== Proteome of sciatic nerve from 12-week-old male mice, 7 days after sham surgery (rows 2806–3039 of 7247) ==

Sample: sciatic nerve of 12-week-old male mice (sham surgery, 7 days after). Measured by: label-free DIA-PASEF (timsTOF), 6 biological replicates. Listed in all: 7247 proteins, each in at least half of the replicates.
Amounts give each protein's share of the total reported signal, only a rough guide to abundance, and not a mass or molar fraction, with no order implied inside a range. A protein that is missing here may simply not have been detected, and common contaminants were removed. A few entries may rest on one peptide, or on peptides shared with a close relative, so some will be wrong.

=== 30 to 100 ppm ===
  Alanyl-tRNA editing protein Aarsd1 (Aarsd1) [Q3THG9]
  Active breakpoint cluster region-related protein (Abr) [Q5SSL4]
  BRISC complex subunit Abraxas 2 (Abraxas2) [Q3TCJ1]
  Apoptotic chromatin condensation inducer in the nucleus (Acin1) [Q9JIX8]
  Long-chain-fatty-acid--CoA ligase 4 (Acsl4) [Q9QUJ7]
  N-acyl-aromatic-L-amino acid amidohydrolase (carboxylate-forming) (Acy3) [Q91XE4]
  Afadin (Afdn) [Q9QZQ1]
  Arf-GAP with GTPase, ANK repeat and PH domain-containing protein 3 (Agap3) [Q8VHH5]
  Axin interactor, dorsalization-associated protein (Aida) [Q8C4Q6]
  RAC-alpha serine/threonine-protein kinase (Akt1) [P31750]
  Retinaldehyde dehydrogenase 3 (Aldh1a3) [Q9JHW9]
  Dolichyl-phosphate beta-glucosyltransferase (Alg5) [Q9DB25]
  Ankyrin repeat domain-containing protein 17 (Ankrd17) [Q99NH0]
  AP-1 complex subunit sigma-1A (Ap1s1) [P61967]
  Apolipoprotein B-100 (Apob) [E9Q414]
  Amyloid-beta precursor protein (App) [P12023]
  ADP-ribosylation factor GTPase-activating protein 3 (Arfgap3) [Q9D8S3]
  Rho GTPase-activating protein 31 (Arhgap31) [A6X8Z5]
  Armadillo repeat-containing protein 1 (Armc1) [Q9D7A8]
  Armadillo repeat-containing protein 6 (Armc6) [Q8BNU0]
  BAR/IMD domain-containing adapter protein 2 (Baiap2) [Q8BKX1]
  Bcl-2-like protein 13 (Bcl2l13) [P59017]
  Protein bicaudal D homolog 1 (Bicd1/Bicd2) [Q8BR07]
  BMP-2-inducible protein kinase (Bmp2k) [Q91Z96]
  Vesicle transport protein SEC20 (Bnip1) [Q6QD59]
  Serine/threonine-protein kinase B-raf (Braf) [P28028]
  BRI3-binding protein (Bri3bp) [Q8BXV2]
  Cell adhesion molecule 2 (Cadm2) [Q8BLQ9]
  Calcium/calmodulin-dependent protein kinase type 1D (Camk1d) [Q8BW96]
  Chromobox protein homolog 5 (Cbx5) [Q61686]
  Cell cycle and apoptosis regulator protein 2 (Ccar2) [Q8VDP4]
  Cdc42 effector protein 1 (Cdc42ep1) [Q91W92]
  Centromere protein V (Cenpv) [Q9CXS4]
  Choline/ethanolaminephosphotransferase 1 (Cept1) [Q8BGS7]
  Inactive glycosyltransferase 25 family member 3 (Cercam) [A3KGW5]
  Properdin (Cfp) [P11680]
  MICOS complex subunit Mic25 (Chchd6) [Q91VN4]
  Charged multivesicular body protein 5 (Chmp5) [Q9D7S9]
  CDGSH iron-sulfur domain-containing protein 3, mitochondrial (Cisd3) [B1AR13]
  Chloride channel protein 2 (Clcn2) [Q9R0A1]
  ATP-dependent Clp protease proteolytic subunit, mitochondrial (Clpp) [O88696]
  Protein canopy homolog 3 (Cnpy3) [Q9DAU1]
  Ciliary neurotrophic factor receptor subunit alpha (Cntfr) [O88507]
  Contactin-associated protein-like 2 (Cntnap2) [Q9CPW0]
  COMM domain-containing protein 7 (Commd7) [Q8BG94]
  Ubiquinone biosynthesis protein COQ9, mitochondrial (Coq9) [Q8K1Z0]
  Protein disulfide isomerase Creld1 (Creld1) [Q91XD7]
  Lambda-crystallin homolog (Cryl1) [Q99KP3]
  CTP synthase 1 (Ctps1) [P70698]
  Cullin-2 (Cul2) [Q9D4H8]
  NADPH oxidase 2 (Cybb) [Q61093]
  Cytochrome P450 20A1 (Cyp20a1) [Q8BKE6]
  Cytochrome P450 2E1 (Cyp2e1) [Q05421]
  Cytohesin-1 (Cyth1/Cyth2/Cyth3) [Q9QX11]
  DDB1- and CUL4-associated factor 7 (Dcaf7) [P61963]
  Dynactin subunit 6 (Dctn6) [Q9WUB4]
  DDRGK domain-containing protein 1 (Ddrgk1) [Q80WW9]
  Nucleolar RNA helicase 2 (Ddx21) [Q9JIK5]
  7-dehydrocholesterol reductase (Dhcr7) [O88455]
  Dehydrogenase/reductase SDR family member 4 (Dhrs4) [Q99LB2]
  Protein diaphanous homolog 2 (Diaph2) [O70566]
  Dysferlin (Dysf) [Q9ESD7]
  Engulfment and cell motility protein 2 (Elmo2) [Q8BHL5]
  ER membrane protein complex subunit 2 (Emc2) [Q9CRD2]
  ER membrane protein complex subunit 8 (Emc8) [O70378]
  Epsin-2 (Epn2) [Q8CHU3]
  Erbin (Erbin) [Q80TH2]
  ELKS/Rab6-interacting/CAST family member 1 (Erc1/Erc2) [Q99MI1]
  Ena/VASP-like protein (Evl) [P70429]
  Exocyst complex component 3 (Exoc3) [Q6KAR6]
  Protein FAM98A (Fam98a) [Q3TJZ6]
  Protein FAM98B (Fam98b) [Q80VD1]
  Adrenodoxin, mitochondrial (Fdx1) [P46656]
  Fidgetin-like protein 1 (Fignl1/Vps4a/Vps4b) [Q8BPY9]
  FK506-binding protein 15 (Fkbp15) [Q6P9Q6]
  Alpha-(1,6)-fucosyltransferase (Fut8) [Q9WTS2]
  Galactocerebrosidase (Galc) [P54818]
  GTPase-activating protein and VPS9 domain-containing protein 1 (Gapvd1) [Q6PAR5]
  Guanylate-binding protein 7 (Gbp7) [Q91Z40]
  2-amino-3-ketobutyrate coenzyme A ligase, mitochondrial (Gcat) [O88986]
  Ganglioside-induced differentiation-associated protein 1 (Gdap1) [O88741]
  Lysophospholipase D GDPD1 (Gdpd1) [Q9CRY7]
  Golgin subfamily A member 7 (Golga7) [Q91W53]
  GrpE protein homolog 1, mitochondrial (Grpel1) [Q99LP6]
  Gasdermin-D (Gsdmd) [Q9D8T2]
  Eukaryotic peptide chain release factor GTP-binding subunit ERF3B (Gspt2) [Q149F3]
  General transcription factor 3C polypeptide 2 (Gtf3c2) [Q8BL74]
  Interferon-induced very large GTPase 1 (Gvin1) [Q80SU7]
  Host cell factor 1 (Hcfc1) [Q61191]
  Tyrosine-protein kinase HCK (Hck/Lyn/Src/…) [P08103]
  Hepatoma-derived growth factor-related protein 2 (Hdgfl2) [Q3UMU9]
  Hexokinase-2 (Hk2) [O08528]
  Histamine N-methyltransferase (Hnmt) [Q91VF2]
  Hippocalcin-like protein 4 (Hpcal4/Vsnl1) [Q8BGZ1]
  11-beta-hydroxysteroid dehydrogenase 1 (Hsd11b1) [P50172]
  Hydroxysteroid dehydrogenase-like protein 2 (Hsdl2) [Q2TPA8]
  Serine protease HTRA1 (Htra1) [Q9R118]
  Serine protease HTRA2, mitochondrial (Htra2) [Q9JIY5]
  Insulin-like growth factor-binding protein 6 (Igfbp6) [P47880]
  Interferon-inducible GTPase 1 (Iigp1) [Q9QZ85]
  IST1 homolog (Ist1) [Q9CX00]
  T-cell immunomodulatory protein (Itfg1) [Q99KW9]
  Integrin alpha-2 (Itga2) [Q62469]
  Josephin-2 (Josd2) [Q9CR30]
  Jupiter microtubule associated homolog 2 (Jpt2) [Q6PGH2]
  Voltage-gated potassium channel subunit beta-1 (Kcnab1) [P63143]
  Kinesin-like protein KIF13A (Kif13a) [Q9EQW7]
  Ragulator complex protein LAMTOR5 (Lamtor5) [Q9D1L9]
  LanC-like protein 2 (Lancl2) [Q9JJK2]
  La-related protein 1 (Larp1) [Q6ZQ58]
  La-related protein 7 (Larp7) [Q05CL8]
  LEM domain-containing protein 2 (Lemd2) [Q6DVA0]
  Lipase maturation factor 1 (Lmf1) [Q3U3R4]
  Lysophosphatidylcholine acyltransferase 2 (Lpcat2) [Q8BYI6]
  Lysophospholipid acyltransferase 5 (Lpcat3) [Q91V01]
  U6 snRNA-associated Sm-like protein LSm3 (Lsm3) [P62311]
  Leucine zipper protein 1 (Luzp1) [Q8R4U7]
  Membrane-associated guanylate kinase, WW and PDZ domain-containing protein 1 (Magi1) [Q6RHR9]
  Alpha-mannosidase 2C1 (Man2c1) [Q91W89]
  Mitogen-activated protein kinase 14 (Mapk14) [P47811]
  Mitochondrial antiviral-signaling protein (Mavs) [Q8VCF0]
  Methylmalonyl-CoA epimerase, mitochondrial (Mcee) [Q9D1I5]
  DNA replication licensing factor MCM3 (Mcm3) [P25206]
  Calcium uniporter protein, mitochondrial (Mcu) [Q3UMR5]
  Methyltransferase-like 26 (Mettl26) [Q9DCS2]
  Lactadherin (Mfge8) [P21956]
  Methylsterol monooxygenase 1 (Msmo1) [Q9CRA4]
  Exosome RNA helicase MTR4 (Mtrex) [Q9CZU3]
  Metaxin-2 (Mtx2) [O88441]
  Diphosphomevalonate decarboxylase (Mvd) [Q99JF5]
  Unconventional myosin-VI (Myo6) [Q64331]
  Myomesin-1 (Myom1) [Q62234]
  Myozenin-1 (Myoz1) [Q9JK37]
  N-alpha-acetyltransferase 50 (Naa50) [Q6PGB6]
  BOS complex subunit NCLN (Ncln) [Q8VCM8]
  Neuronal calcium sensor 1 (Ncs1) [Q8BNY6]
  NADH dehydrogenase [ubiquinone] 1 beta subcomplex subunit 2, mitochondrial (Ndufb2) [Q9CPU2]
  NADH dehydrogenase [ubiquinone] 1 beta subcomplex subunit 4 (Ndufb4) [Q9CQC7]
  Serine/threonine-protein kinase Nek6 (Nek6/Nek7) [Q9ES70]
  Serine/threonine-protein kinase Nek9 (Nek9) [Q8K1R7]
  Nuclear factor of activated T-cells, cytoplasmic 1 (Nfatc1) [O88942]
  Probable aminopeptidase NPEPL1 (Npepl1) [Q6NSR8]
  N-acetylneuraminate lyase (Npl) [Q9DCJ9]
  Nardilysin (Nrdc) [Q8BHG1]
  Opioid growth factor receptor (Ogfr) [Q99PG2]
  Protein kinase C and casein kinase II substrate protein 3 (Pacsin3) [Q99JB8]
  Paladin (Pald1) [P70261]
  Peroxisomal N(1)-acetyl-spermine/spermidine oxidase (Paox) [Q8C0L6]
  Poly [ADP-ribose] polymerase 1 (Parp1) [P11103]
  Platelet-derived growth factor receptor alpha (Pdgfra) [P26618]
  Platelet-derived growth factor receptor beta (Pdgfrb) [P05622]
  Phosphoethanolamine/phosphocholine phosphatase (Phospho1) [Q8R2H9]
  Phosphatidylinositol 4-kinase alpha (Pi4ka) [E9Q3L2]
  Plasminogen receptor (KT) (Plgrkt) [Q9D3P8]
  Procollagen-lysine,2-oxoglutarate 5-dioxygenase 2 (Plod2) [Q9R0B9]
  Peptidyl-prolyl cis-trans isomerase H (Ppih) [Q9D868]
  Peptidyl-prolyl cis-trans isomerase-like 1 (Ppil1) [Q9D0W5]
  Protein phosphatase 1G (Ppm1g) [Q61074]
  Serine/threonine-protein phosphatase 2A 56 kDa regulatory subunit alpha isoform (Ppp2r5a) [Q6PD03]
  Guanine nucleotide-exchange factor SEC12 (Preb) [Q9WUQ2]
  Prolyl endopeptidase-like (Prepl) [Q8C167]
  5'-AMP-activated protein kinase subunit beta-2 (Prkab2) [Q6PAM0]
  Proline dehydrogenase 1, mitochondrial (Prodh) [Q9WU79]
  Pre-mRNA-processing factor 6 (Prpf6) [Q91YR7]
  Phosphatidylinositol 3,4,5-trisphosphate 3-phosphatase and dual-specificity protein phosphatase PTEN (Pten) [O08586]
  Protein tyrosine phosphatase type IVA 1 (Ptp4a1/Ptp4a2) [Q63739]
  Receptor-type tyrosine-protein phosphatase F (Ptprf) [A2A8L5]
  Peptidyl-tRNA hydrolase 2, mitochondrial (Ptrh2) [Q8R2Y8]
  Pyrin and HIN domain-containing protein 1 (Pyhin1) [Q8BV49]
  Partner of Y14 and mago (Pym1) [Q8CHP5]
  Rab3 GTPase-activating protein non-catalytic subunit (Rab3gap2) [Q8BMG7]
  Geranylgeranyl transferase type-2 subunit alpha (Rabggta) [Q9JHK4]
  mRNA export factor (Rae1) [Q8C570]
  Ran-binding protein 3 (Ranbp3) [Q9CT10]
  Ras-related protein Rap-2c (Rap2c) [Q8BU31]
  Retinol-binding protein 4 (Rbp4) [Q00724]
  Receptor expression-enhancing protein 6 (Reep6) [Q9JM62]
  Regulator of cell cycle RGCC (Rgcc) [Q9DBX1]
  Chaperone Ric-8A (Ric8a) [Q3TIR3]
  Receptor-interacting serine/threonine-protein kinase 1 (Ripk1) [Q60855]
  Regulator of microtubule dynamics protein 1 (Rmdn1) [Q9DCV4]
  Regulator of microtubule dynamics protein 3 (Rmdn3) [Q3UJU9]
  Ribosomal protein eL22-like 1 (Rpl22l1) [Q9D7S7]
  Large ribosomal subunit protein eL39 (Rpl39) [P62892]
  Regulation of nuclear pre-mRNA domain-containing protein 1B (Rprd1b) [Q9CSU0]
  Scavenger receptor class A member 5 (Scara5) [Q8K299]
  Stromal cell-derived factor 2 (Sdf2) [Q9DCT5]
  Protein transport protein Sec23B (Sec23b) [Q9D662]
  SEC14 domain and spectrin repeat-containing protein 1 (Sestd1) [Q80UK0]
  Sodium/hydrogen exchanger 1 (Slc9a1) [Q61165]
  Sarcolemmal membrane-associated protein (Slmap) [Q3URD3]
  Mothers against decapentaplegic homolog 5 (Smad5) [P97454]
  SWI/SNF-related matrix-associated actin-dependent regulator of chromatin subfamily A member 1 (Smarca1/Smarca5) [Q6PGB8]
  SWI/SNF complex subunit SMARCC2 (Smarcc2) [Q6PDG5]
  N-lysine methyltransferase SMYD2 (Smyd2) [Q8R5A0]
  U2 small nuclear ribonucleoprotein B'' (Snrpb2) [Q9CQI7]
  VPS10 domain-containing receptor SorCS2 (Sorcs2) [Q9EPR5]
  Serine/arginine repetitive matrix protein 1 (Srrm1) [Q52KI8]
  FACT complex subunit SSRP1 (Ssrp1) [Q08943]
  Stabilin-1 (Stab1) [Q8R4Y4]
  Stonin-1 (Ston1) [Q8CDJ8]
  Syntaxin-8 (Stx8) [O88983]
  Seminal vesicle secretory protein 4 (Svs4) [P18419]
  TGF-beta-activated kinase 1 and MAP3K7-binding protein 1 (Tab1) [Q8CF89]
  TBC1 domain family member 15 (Tbc1d15) [Q9CXF4]
  TBC1 domain family member 9B (Tbc1d9b) [Q5SVR0]
  Treacle protein (Tcof1) [O08784]
  T-complex protein 11-like protein 1 (Tcp11l1) [Q8BTG3]
  Transforming growth factor beta receptor type 3 (Tgfbr3) [O88393]
  THUMP domain-containing protein 1 (Thumpd1) [Q99J36]
  Transmembrane 9 superfamily member 4 (Tm9sf4) [Q8BH24]
  Thioredoxin-related transmembrane protein 2 (Tmx2) [Q9D710]
  DNA topoisomerase 2-beta (Top2b) [Q64511]
  Tubulin polymerization-promoting protein (Tppp) [Q7TQD2]
  Tumor necrosis factor receptor type 1-associated DEATH domain protein (Tradd) [Q3U0V2]
  Trafficking protein particle complex subunit 5 (Trappc5) [Q9CQA1]
  Tetratricopeptide repeat protein 1 (Ttc1) [Q91Z38]
  Tetratricopeptide repeat protein 9A (Ttc9) [Q3V038]
  NEDD8-activating enzyme E1 catalytic subunit (Uba3) [Q8C878]
  NEDD8-conjugating enzyme UBE2F (Ube2f) [Q9CY34]
  Ubiquitin-conjugating enzyme E2 R2 (Ube2r2) [Q6ZWZ2]
  Ubiquitin-like protein 4A (Ubl4a) [P21126]
  Ubiquitin carboxyl-terminal hydrolase isozyme L5 (Uchl5) [Q9WUP7]
  E3 UFM1-protein ligase 1 (Ufl1) [Q8CCJ3]
  Ubiquitin carboxyl-terminal hydrolase 47 (Usp47) [Q8BY87]
  Vacuolar ATPase assembly integral membrane protein Vma21 (Vma21) [Q78T54]
  Vacuolar protein sorting-associated protein 26C (Vps26c) [O35075]
  Serine/threonine-protein kinase VRK1 (Vrk1) [Q80X41]
  Vesicle transport through interaction with t-SNAREs homolog 1B (Vti1b) [O88384]
  WASH complex subunit 4 (Washc4) [Q3UMB9]
  WD repeat domain phosphoinositide-interacting protein 1 (Wipi1) [Q8R3E3]
  Exportin-5 (Xpo5) [Q924C1]
  YTH domain-containing family protein 1 (Ythdf1/Ythdf2/Ythdf3) [P59326]
  Protein archease (Zbtb8os) [Q505B7]